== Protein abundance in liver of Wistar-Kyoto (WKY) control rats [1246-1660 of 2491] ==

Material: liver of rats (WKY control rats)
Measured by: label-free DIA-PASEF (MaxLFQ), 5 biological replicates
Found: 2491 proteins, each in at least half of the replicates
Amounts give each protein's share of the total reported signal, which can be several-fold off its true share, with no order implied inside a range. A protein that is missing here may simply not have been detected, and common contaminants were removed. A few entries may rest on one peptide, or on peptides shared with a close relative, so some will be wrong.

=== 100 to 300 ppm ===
Akap2
Baiap2l1
Cyp4a14
Edf1
Snx5
Srd5a1
Ubl4a

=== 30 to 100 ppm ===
Abcf1
Acmsd
Acot12
Acot8
Acsf2
Add1
Adh4
Adrm1
Adtrp
Agfg1
Agmo
Aif1
Aimp2
Aip
Akap1
Aldh1b1
Anp32e
Anpep
Anxa4
Ap1m1
Ap2s1
Apex1
Apof
Arfgap1
Arfgef2
Arglu1
Arl1
Arl6ip5
Arl8b
Arpc1a
Arpc1b
Arpc5
Arpp19
Atg3
Atl1
Atp2a1
Atp5f1e
Atp5if1
Atp6v1c1
Atp6v1e1
Atxn10
Aup1
Azgp1
B0BNC9, Quinone oxidoreductase-like protein 2
Babam2
Baiap2
Basp1
Bdh2
Bgn
Bid
Bin1
Bpnt1
Camk1
Capg
Capn2
Capns1
Cavin1
Cbr1
Ccdc22
Ccnb1
Cd1d
Cd36
Cd82
Cdh1
Cds2
Cfdp1
Cfi
Chchd4
Chmp3
Chordc1
Ciapin1
Clec4f
Clic4
Clpb
Cog7
Commd3
Copg2
Cops4
Cops8
Coq3
Coq5
Cpne1
Crat
Creld2
Crkl
Crot
Csnk1a1
Csnk2a1
Csrp1
Ctbp1
Ctps2
Ctsl
Cxadr
Cygb
Cyp2b1
Cyp2j3
Cyp51a1
Cyp7a1
Dcaf8
Dcps
Dctn1
Ddx4
Depdc7
Dhcr24
Diaph1
Dnajc17
Dnm1l
Dnph1
Dohh
Dpp7
Dr1
Dynlrb1
Ecm1
Ehd1
Eif2ak2
Eif2d
Eif2s1
Eif2s3y
Eif3b
Eif3d
Eif3e
Eif3g
Eif3h
Eif3i
Eif4a3
Eif4e
Eif5b
Eif6
Elob
Eno2
Enpep
Entpd8
Ephx2
Epn1
Errfi1
Esyt1
Etf1
F11r
Fabp5
Fads1
Faf2
Fam210a
Fez2
Flot1
Flot2
Fxn
Gabarapl2
Gak
Gale
Gck
Gfm1
Gfm2
Ggt5
Gjb1
Gmfb
Gna11
Gnai2
Gnb2
Gnl1
Golim4
Gpam
Gpd2
Gphn
Gps1
Gpx4
Grn
H1-0
Hbs1l
Hexim1
Hgs
Hmbs
Hnrnpa1
Hnrnph2
Hpgds
Hsd17b7
Hspa1a
Hspb1
Icam1
Idh3g
Idi1
Idnk
Igbp1
Impdh2
Itih3
Jup
Khdrbs1
Lamtor3
Lima1
Lin7a
Lmnb1
Lpp
Lrrfip1
Lsr
Lum
Lyn
M6pr
Maip1
Man2a1
Map2k2
Mapk1
Mapk9
Marcks
Marcksl1
Mat2b
Mcpt10
Mecp2
Memo1
Metap2
Mettl26
Mfn2
Micos10
Mipep
Mocs2
Mpv17
Mrps31
Msrb2
Mt-nd3
Mt-nd5
Mtor
Mybbp1a
Myg1
Myo1c
Myo1e
Nadsyn1
Ndel1
Ndufa11
Ndufa5
Necap1
Nedd4
Ngly1
Ninj1
Nlrx1
Nmral1
Nop16
Nploc4
Nras
Nrdc
Nt5c2
Nt5e
Nudt19
Nudt5
Nutf2
Oas1a
Oasl
Os9
Ost4
P20759, Ig gamma-1 chain C region
P81827, Urinary protein 1
Pafah1b1
Pak2
Parp1
Pars2
Pawr
Pbxip1
Pcmt1
Pcnp
Pctp
Pcyox1
Pcyt1a
Pdcd6
Pdk1
Pdk2
Pef1
Pfkl
Pgpep1
Phf11
Pik3r4
Pir
Pitpna
Pitpnb
Pkm
Plaa
Plbd1
Plbd2
Plcb3
Plpp3
Pmpcb
Ppat
Ppme1
Ppp1r14a
Ppp3ca
Ppp3r1
Prelp
Prkaa1
Prkab1
Prkacb
Prkag1
Prps1
Prpsap1
Prpsap2
Prrc2a
Psmb6
Ptbp3
Ptpmt1
Ptpn11
Ptpn6
Q505I4, UPF0235 protein C15orf40 homolog
Qars1
Qki
Rab10
Rab21
Rab8a
Rab9a
Rabggta
Rap1a
Rbbp7
Rbbp9
Rbm8a
Rmdn1
Rnpep
Rps6ka1
Rtn3
Ruvbl1
S100a11
S100a4
S100a6
S100a8
Safb
Samm50
Scfd1
Scoc
Scpep1
Sdf4
Sdhaf2
Sec11a
Septin11
Septin7
Septin9
Serpinb1a
Serpind1
Serpinh1
Sf3b4
Sgta
Sh2b1
Slc10a1
Slc25a18
Slc28a2
Slc38a4
Slco1b2
Snap29
Snapin
Snrnp200
Snrpc
Snu13
Snx1
Snx24
Soat2
Sod3
Spryd4
Sqle
Srp54
Srprb
Srr
Srsf2
Srsf5
Ssb
Sts
Stx12
Sub1
Taok3
Tat
Tcea1
Tfam
Tfr2
Them6
Thrsp
Timm22
Timm23
Timm8b
Tiprl
Tm9sf2
Tmem209
Tmem33
Tmem86b
Tmsb10
Tollip
Tor1aip1
Tor1aip2
Tpm2
Tppp
Tpr
Trim28
Trip12
Tsc22d1
Txndc15
Tymp
U2af1l4
Uba5
Ube2d3
Ube2g1
Ube4a
Ugt2b7
Urod
Usp15
Usp19
Utrn
Vamp3
Vcpip1
Vkorc1l1
Vps35l
Vps4a
Vti1a
Vti1b
Wasf1
Washc1
Xpo1
Yars2
Znf148